# Sus scrofa Eukaryotic translation initiation factor 4B (EIF4B)

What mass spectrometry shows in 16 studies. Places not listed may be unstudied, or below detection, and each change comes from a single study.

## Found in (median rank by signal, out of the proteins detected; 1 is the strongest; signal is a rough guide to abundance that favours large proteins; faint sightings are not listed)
skeletal muscle  #140 of 780 (1 study)
endometrium  #480 of 5100 (1 study)
oocytes  #410 of 1700 (1 study)
fermented sausage (Sus scrofa with Lactococcus lactis)  #520 of 1900 (1 study)
IPEC-J2 cells  #540 of 2000 (1 study)
IPEC-J2 cells (Sus scrofa with Salmonella enterica)  #580 of 2100 (1 study)
ileum  #760 of 3300 (1 study)
pancreas  #1100 of 6500 (2 studies, 580 to 1600)
pancreatic ductal organoids  #1300 of 8300 (1 study)
stomach fundus  #740 of 2400 (1 study)
cerebral cortex  #1000 of 4600 (1 study)
longissimus dorsi muscle  #1200 of 5100 (1 study)
duodenum  #980 of 3500 (1 study)
anterior pituitary cells  #1400 of 6400 (1 study)
caudate nucleus  #1300 of 5100 (1 study)
jejunum  #1100 of 3500 (1 study)
kidney  #1100 of 3300 (1 study)
heart left ventricle  #1100 of 3500 (1 study)
stomach pylorus  #1200 of 3000 (1 study)
skeletal muscle  #1600 of 3000 (1 study)
distal colon  #1900 of 3200 (1 study)
lung  #3600 of 6100 (1 study)